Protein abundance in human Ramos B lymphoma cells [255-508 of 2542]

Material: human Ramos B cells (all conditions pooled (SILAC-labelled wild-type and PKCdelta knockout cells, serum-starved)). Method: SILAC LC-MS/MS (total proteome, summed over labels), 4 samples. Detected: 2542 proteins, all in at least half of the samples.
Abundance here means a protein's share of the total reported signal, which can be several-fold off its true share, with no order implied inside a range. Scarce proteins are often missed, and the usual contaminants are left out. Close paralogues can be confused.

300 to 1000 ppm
AARS1, Alanine--tRNA ligase, cytoplasmic [P49588]
ACTC1/ACTA1/ACTA2/…, Actin, alpha cardiac muscle 1 [P68032]
ACTR2, Actin-related protein 2 [P61160]
ACTR3, Actin-related protein 3 [P61158]
ADSL, Adenylosuccinate lyase [P30566]
AHSA1, Activator of 90 kDa heat shock protein ATPase homolog 1 [O95433]
AK2, Adenylate kinase 2, mitochondrial [P54819]
AKR1B1, Aldo-keto reductase family 1 member B1 [P15121]
ALDH18A1, Delta-1-pyrroline-5-carboxylate synthase [P54886]
ALYREF, THO complex subunit 4 [Q86V81]
ANP32B, Acidic leucine-rich nuclear phosphoprotein 32 family member B [Q92688]
ARF1/ARF3, ADP-ribosylation factor 1 [P84077]
ARHGDIA, Rho GDP-dissociation inhibitor 1 [P52565]
ARPC2, Actin-related protein 2/3 complex subunit 2 [O15144]
ARPC4, Actin-related protein 2/3 complex subunit 4 [P59998]
ASNS, Asparagine synthetase [glutamine-hydrolyzing] [P08243]
ATP5F1C, ATP synthase F(1) complex subunit gamma, mitochondrial [P36542]
BASP1, Brain acid soluble protein 1 [P80723]
BTF3, Transcription factor BTF3 [P20290]
CALR, Calreticulin [P27797]
CAND1, Cullin-associated NEDD8-dissociated protein 1 [Q86VP6]
CAP1, Adenylyl cyclase-associated protein 1 [Q01518]
CAPZA1, F-actin-capping protein subunit alpha-1 [P52907]
CAPZB, F-actin-capping protein subunit beta [P47756]
CBX3, Chromobox protein homolog 3 [Q13185]
CDC42, Cell division control protein 42 homolog [P60953]
COTL1, Coactosin-like protein [Q14019]
COX5A, Cytochrome c oxidase subunit 5A, mitochondrial [P20674]
DARS1, Aspartate--tRNA ligase, cytoplasmic [P14868]
DDB1, DNA damage-binding protein 1 [Q16531]
DDX1, ATP-dependent RNA helicase DDX1 [Q92499]
DDX17, Probable ATP-dependent RNA helicase DDX17 [Q92841]
DLD, Dihydrolipoyl dehydrogenase, mitochondrial [P09622]
EEF1D, Elongation factor 1-delta [P29692]
EIF2S1, Eukaryotic translation initiation factor 2 subunit 1 [P05198]
EIF3B, Eukaryotic translation initiation factor 3 subunit B [P55884]
EIF3C/EIF3CL, Eukaryotic translation initiation factor 3 subunit C [Q99613]
EIF3E, Eukaryotic translation initiation factor 3 subunit E [P60228]
EIF3F, Eukaryotic translation initiation factor 3 subunit F [O00303]
EIF3I, Eukaryotic translation initiation factor 3 subunit I [Q13347]
EIF3L, Eukaryotic translation initiation factor 3 subunit L [Q9Y262]
EIF3M, Eukaryotic translation initiation factor 3 subunit M [Q7L2H7]
EIF4A3, Eukaryotic initiation factor 4A-III [P38919]
EIF4H, Eukaryotic translation initiation factor 4H [Q15056]
EIF5, Eukaryotic translation initiation factor 5 [P55010]
EIF6, Eukaryotic translation initiation factor 6 [P56537]
ELAVL1, ELAV-like protein 1 [Q15717]
ERH, Enhancer of rudimentary homolog [P84090]
ERP29, Endoplasmic reticulum resident protein 29 [P30040]
ETF1, Eukaryotic peptide chain release factor subunit 1 [P62495]
FARSB, Phenylalanine--tRNA ligase beta subunit [Q9NSD9]
FAU, Ubiquitin-like FUBI-ribosomal protein eS30 fusion protein [P62861]
FBL, rRNA 2'-O-methyltransferase fibrillarin [P22087]
FKBP4, Peptidyl-prolyl cis-trans isomerase FKBP4 [Q02790]
FUBP1, Far upstream element-binding protein 1 [Q96AE4]
FUS, RNA-binding protein FUS [P35637]
GANAB, Neutral alpha-glucosidase AB [Q14697]
GARS1, Glycine--tRNA ligase [P41250]
GART, Trifunctional purine biosynthetic protein adenosine-3 [P22102]
GCN1, Stalled ribosome sensor GCN1 [Q92616]
GLO1, Lactoylglutathione lyase [Q04760]
GLUD1/GLUD2, Glutamate dehydrogenase 1, mitochondrial [P00367]
GRHPR, Glyoxylate reductase/hydroxypyruvate reductase [Q9UBQ7]
GSPT1, Eukaryotic peptide chain release factor GTP-binding subunit ERF3A [P15170]
GSTO1, Glutathione S-transferase omega-1 [P78417]
H2AZ2/H2AZ1, Histone H2A.V [Q71UI9]
HADHB, Trifunctional enzyme subunit beta, mitochondrial [P55084]
HLA-A, HLA class I histocompatibility antigen, A alpha chain [P04439]
HLA-DRA, HLA class II histocompatibility antigen, DR alpha chain [P01903]
HMGCS1, Hydroxymethylglutaryl-CoA synthase, cytoplasmic [Q01581]
HNRNPDL, Heterogeneous nuclear ribonucleoprotein D-like [O14979]
HNRNPH3, Heterogeneous nuclear ribonucleoprotein H3 [P31942]
HSD17B10, 3-hydroxyacyl-CoA dehydrogenase type-2 [Q99714]
IDH3A, Isocitrate dehydrogenase [NAD] subunit alpha, mitochondrial [P50213]
IGF2BP1, Insulin-like growth factor 2 mRNA-binding protein 1 [Q9NZI8]
IQGAP1, Ras GTPase-activating-like protein IQGAP1 [P46940]
KPNA2, Importin subunit alpha-1 [P52292]
LMNB1, Lamin-B1 [P20700]
MDH1, Malate dehydrogenase, cytoplasmic [P40925]
MYL6, Myosin light polypeptide 6 [P60660]
NOP56, Nucleolar protein 56 [O00567]
NPM3, Nucleoplasmin-3 [O75607]
NSUN2, RNA cytosine C(5)-methyltransferase NSUN2 [Q08J23]
NUDC, Nuclear migration protein nudC [Q9Y266]
OLA1, Obg-like ATPase 1 [Q9NTK5]
P4HB, Protein disulfide-isomerase [P07237]
PDCD5, Programmed cell death protein 5 [O14737]
PDCD6IP, Programmed cell death 6-interacting protein [Q8WUM4]
PEBP1, Phosphatidylethanolamine-binding protein 1 [P30086]
PGD, 6-phosphogluconate dehydrogenase, decarboxylating [P52209]
PHGDH, D-3-phosphoglycerate dehydrogenase [O43175]
PNP, Purine nucleoside phosphorylase [P00491]
PPIB, Peptidyl-prolyl cis-trans isomerase B [P23284]
PPP1CA, Serine/threonine-protein phosphatase PP1-alpha catalytic subunit [P62136]
PRDX5, Peroxiredoxin-5, mitochondrial [P30044]
PRDX6, Peroxiredoxin-6 [P30041]
PRMT1, Protein arginine N-methyltransferase 1 [Q99873]
PSAT1, Phosphoserine aminotransferase [Q9Y617]
PSMA1, Proteasome subunit alpha type-1 [P25786]
PSMA2, Proteasome subunit alpha type-2 [P25787]
PSMA3, Proteasome subunit alpha type-3 [P25788]
PSMA4, Proteasome subunit alpha type-4 [P25789]
PSMA5, Proteasome subunit alpha type-5 [P28066]
PSMA6, Proteasome subunit alpha type-6 [P60900]
PSMA7, Proteasome subunit alpha type-7 [O14818]
PSMB1, Proteasome subunit beta type-1 [P20618]
PSMC1, 26S proteasome regulatory subunit 4 [P62191]
PSMC2, 26S proteasome regulatory subunit 7 [P35998]
PSMC3, 26S proteasome regulatory subunit 6A [P17980]
PSMC5, 26S proteasome regulatory subunit 8 [P62195]
PSMC6, 26S proteasome regulatory subunit 10B [P62333]
PSMD11, 26S proteasome non-ATPase regulatory subunit 11 [O00231]
PSMD2, 26S proteasome non-ATPase regulatory subunit 2 [Q13200]
PSME1, Proteasome activator complex subunit 1 [Q06323]
QARS1, Glutamine--tRNA ligase [P47897]
RAB1B, Ras-related protein Rab-1B [Q9H0U4]
RAC1/RAC3, Ras-related C3 botulinum toxin substrate 1 [P63000]
RANBP1, Ran-specific GTPase-activating protein [P43487]
RAP1B/RAP1BL, Ras-related protein Rap-1b [P61224]
RAP2C, Ras-related protein Rap-2c [Q9Y3L5]
RBBP4, Histone-binding protein RBBP4 [Q09028]
RBM14, RNA-binding protein 14 [Q96PK6]
RBM3, RNA-binding protein 3 [P98179]
RHOA/RHOC, Transforming protein RhoA [P61586]
RPL15, Large ribosomal subunit protein eL15 [P61313]
RPL19, Large ribosomal subunit protein eL19 [P84098]
RPL21, Large ribosomal subunit protein eL21 [P46778]
RPL22, Large ribosomal subunit protein eL22 [P35268]
RPL27A, Large ribosomal subunit protein uL15 [P46776]
RPL28, Large ribosomal subunit protein eL28 [P46779]
RPL29, Large ribosomal subunit protein eL29 [P47914]
RPL35A, Large ribosomal subunit protein eL33 [P18077]
RPS15, Small ribosomal subunit protein uS19 [P62841]
RPS21, Small ribosomal subunit protein eS21 [P63220]
RPS23, Small ribosomal subunit protein uS12 [P62266]
RPS26, Small ribosomal subunit protein eS26 [P62854]
RPS27, Small ribosomal subunit protein eS27 [P42677]
RPS28, Small ribosomal subunit protein eS28 [P62857]
RRM1, Ribonucleoside-diphosphate reductase large subunit [P23921]
RTCB, RNA-splicing ligase RtcB homolog [Q9Y3I0]
SARS2, Serine--tRNA ligase, mitochondrial [Q9NP81]
SERBP1, SERPINE1 mRNA-binding protein 1 [Q8NC51]
SF3B1, Splicing factor 3B subunit 1 [O75533]
SF3B3, Splicing factor 3B subunit 3 [Q15393]
SFXN1, Sideroflexin-1 [Q9H9B4]
SND1, Staphylococcal nuclease domain-containing protein 1 [Q7KZF4]
SNRPB/SNRPN, Small nuclear ribonucleoprotein-associated proteins B and B' [P14678]
SNRPD1, Small nuclear ribonucleoprotein Sm D1 [P62314]
SNRPD2, Small nuclear ribonucleoprotein Sm D2 [P62316]
SNRPD3, Small nuclear ribonucleoprotein Sm D3 [P62318]
SNU13, NHP2-like protein 1 [P55769]
SRP14, Signal recognition particle 14 kDa protein [P37108]
SRSF1, Serine/arginine-rich splicing factor 1 [Q07955]
SRSF2, Serine/arginine-rich splicing factor 2 [Q01130]
SRSF7, Serine/arginine-rich splicing factor 7 [Q16629]
SSBP1, Single-stranded DNA-binding protein, mitochondrial [Q04837]
SSRP1, FACT complex subunit SSRP1 [Q08945]
ST13/ST13P4/ST13P5, Hsc70-interacting protein [P50502]
SUMO2/SUMO3, Small ubiquitin-related modifier 2 [P61956]
SUPT16H, FACT complex subunit SPT16 [Q9Y5B9]
TAGLN2, Transgelin-2 [P37802]
TARS1, Threonine--tRNA ligase 1, cytoplasmic [P26639]
TBCA, Tubulin-specific chaperone A [O75347]
TFRC, Transferrin receptor protein 1 [P02786]
TLN1, Talin-1 [Q9Y490]
TMSB4X, Thymosin beta-4 [P62328]
TOP1, DNA topoisomerase 1 [P11387]
TRAP1, Heat shock protein 75 kDa, mitochondrial [Q12931]
U2AF2, Splicing factor U2AF 65 kDa subunit [P26368]
UBE2N/UBE2NL, Ubiquitin-conjugating enzyme E2 N [P61088]
UQCRC1, Cytochrome b-c1 complex subunit 1, mitochondrial [P31930]
UQCRC2, Cytochrome b-c1 complex subunit 2, mitochondrial [P22695]
XPO1, Exportin-1 [O14980]
YARS1, Tyrosine--tRNA ligase, cytoplasmic [P54577]

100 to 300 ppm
ABCE1, ATP-binding cassette sub-family E member 1 [P61221]
ACACA, Acetyl-CoA carboxylase 1 [Q13085]
ACOT7, Cytosolic acyl coenzyme A thioester hydrolase [O00154]
AKR1A1, Aldo-keto reductase family 1 member A1 [P14550]
ALDOC, Fructose-bisphosphate aldolase C [P09972]
ANXA5, Annexin A5 [P08758]
APEX1, DNA repair nuclease/redox regulator APEX1 [P27695]
ARPC3, Actin-related protein 2/3 complex subunit 3 [O15145]
ATP5MG, ATP synthase F(0) complex subunit g, mitochondrial [O75964]
BANF1, Barrier-to-autointegration factor [O75531]
C1QBP, Complement component 1 Q subcomponent-binding protein, mitochondrial [Q07021]
CACYBP, Calcyclin-binding protein [Q9HB71]
CAPRIN1, Caprin-1 [Q14444]
CDV3, Protein CDV3 homolog [Q9UKY7]
CNDP2, Cytosolic non-specific dipeptidase [Q96KP4]
CSK, Tyrosine-protein kinase CSK [P41240]
CSTB, Cystatin-B [P04080]
CYB5R3, NADH-cytochrome b5 reductase 3 [P00387]
DBI, Acyl-CoA-binding protein [P07108]
DHX15, ATP-dependent RNA helicase DHX15 [O43143]
DNAJA1, DnaJ homolog subfamily A member 1 [P31689]
EFTUD2, 116 kDa U5 small nuclear ribonucleoprotein component [Q15029]
EIF1, Eukaryotic translation initiation factor 1 [P41567]
EIF3G, Eukaryotic translation initiation factor 3 subunit G [O75821]
ETFA, Electron transfer flavoprotein subunit alpha, mitochondrial [P13804]
FEN1, Flap endonuclease 1 [P39748]
G6PD, Glucose-6-phosphate 1-dehydrogenase [P11413]
GOT1, Aspartate aminotransferase, cytoplasmic [P17174]
HARS1, Histidine--tRNA ligase, cytoplasmic [P12081]
HCLS1, Hematopoietic lineage cell-specific protein [P14317]
HSD17B12, Very-long-chain 3-oxoacyl-CoA reductase [Q53GQ0]
IMMT, MICOS complex subunit MIC60 [Q16891]
IPO4, Importin-4 [Q8TEX9]
KHDRBS1, KH domain-containing, RNA-binding, signal transduction-associated protein 1 [Q07666]
LRRC59, Leucine-rich repeat-containing protein 59 [Q96AG4]
LTA4H, Leukotriene A-4 hydrolase [P09960]
LYL1, Protein lyl-1 [P12980]
MAPRE1, Microtubule-associated protein RP/EB family member 1 [Q15691]
MARS1, Methionine--tRNA ligase, cytoplasmic [P56192]
NAA15, N-alpha-acetyltransferase 15, NatA auxiliary subunit [Q9BXJ9]
NAP1L4, Nucleosome assembly protein 1-like 4 [Q99733]
NARS1, Asparagine--tRNA ligase, cytoplasmic [O43776]
NOLC1, Nucleolar and coiled-body phosphoprotein 1 [Q14978]
NOP2, 28S rRNA (cytosine(4447)-C(5))-methyltransferase [P46087]
NOP58, Nucleolar protein 58 [Q9Y2X3]
NUP205, Nuclear pore complex protein Nup205 [Q92621]
NUP93, Nuclear pore complex protein Nup93 [Q8N1F7]
NUTF2, Nuclear transport factor 2 [P61970]
OAT, Ornithine aminotransferase, mitochondrial [P04181]
OTUB1, Ubiquitin thioesterase OTUB1 [Q96FW1]
PABPN1/BCL2L2, Polyadenylate-binding protein 2 [Q86U42]
PDE4D, 3',5'-cyclic-AMP phosphodiesterase 4D [Q08499]
PRMT5, Protein arginine N-methyltransferase 5 [O14744]
PRPF19, Pre-mRNA-processing factor 19 [Q9UMS4]
PSMB2, Proteasome subunit beta type-2 [P49721]
PSMB5, Proteasome subunit beta type-5 [P28074]
PSMC4, 26S proteasome regulatory subunit 6B [P43686]
PSMD1, 26S proteasome non-ATPase regulatory subunit 1 [Q99460]
PSMD3, 26S proteasome non-ATPase regulatory subunit 3 [O43242]
PSME3, Proteasome activator complex subunit 3 [P61289]
PTMA, Prothymosin alpha [P06454]
PTPRC, Receptor-type tyrosine-protein phosphatase C [P08575]
RAB11B/RAB11A, Ras-related protein Rab-11B [Q15907]
RAB7A, Ras-related protein Rab-7a [P51149]
RAC2, Ras-related C3 botulinum toxin substrate 2 [P15153]
RANGAP1, Ran GTPase-activating protein 1 [P46060]
RPLP1, Large ribosomal subunit protein P1 [P05386]
SARS1, Serine--tRNA ligase, cytoplasmic [P49591]
SF3A1, Splicing factor 3A subunit 1 [Q15459]
SLC3A2, Amino acid transporter heavy chain SLC3A2 [P08195]
SNRNP200, U5 small nuclear ribonucleoprotein 200 kDa helicase [O75643]
SNRPA, U1 small nuclear ribonucleoprotein A [P09012]
SNRPA1, U2 small nuclear ribonucleoprotein A' [P09661]
SNRPE, Small nuclear ribonucleoprotein E [P62304]
SUGT1, Protein SGT1 homolog [Q9Y2Z0]
TALDO1, Transaldolase [P37837]
TNPO1, Transportin-1 [Q92973]
TOP2A, DNA topoisomerase 2-alpha [P11388]
TUBB8/TUBB8B, Tubulin beta-8 chain [Q3ZCM7]
USP14, Ubiquitin carboxyl-terminal hydrolase 14 [P54578]